**PA14_13150 – Putative transcriptional regulator in Pseudomonas aeruginosa**

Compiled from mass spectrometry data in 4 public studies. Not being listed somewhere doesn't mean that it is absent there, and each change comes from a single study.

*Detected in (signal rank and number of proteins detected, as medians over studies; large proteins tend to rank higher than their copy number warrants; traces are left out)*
cultured cells	rank 1600 of 3600 (2 studies, 830 to 2300)

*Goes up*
nutrient-replete growth vs 48 h nitrogen starvation, in Pseudomonas aeruginosa UCBPP-PA14 cells in MOPS minimal medium: 1.7-fold (n=4)
10 h vs 1 h of growth, in Pseudomonas aeruginosa PA14 liquid cultures: 1.9-fold (n=4)

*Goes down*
10 µM calprotectin vs untreated, in Pseudomonas aeruginosa PA14 cells grown in metal-replete chemically defined medium: 1.8-fold (n=5)